CRNKL1 – Crooked neck pre-mRNA splicing factor 1, Sus scrofa [A0A287AHU4]

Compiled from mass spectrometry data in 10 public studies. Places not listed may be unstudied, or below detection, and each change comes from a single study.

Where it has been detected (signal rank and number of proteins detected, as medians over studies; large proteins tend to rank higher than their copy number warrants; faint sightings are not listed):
* granulosa cells [#1200 of 3100 (1 study)]
* pituitary gland [#2300 of 6400 (1 study)]
* endometrium [#2300 of 5100 (1 study)]
* anterior pituitary cells [#2900 of 6400 (1 study)]
* proximal colon [#2200 of 3500 (1 study)]
* pancreatic ductal organoids [#3600 of 8300 (1 study)]
* pancreas [#3500 of 6500 (2 studies, 2900 to 4100)]
* longissimus dorsi muscle [#3300 of 5100 (1 study)]
* lung [#3900 of 6100 (1 study)]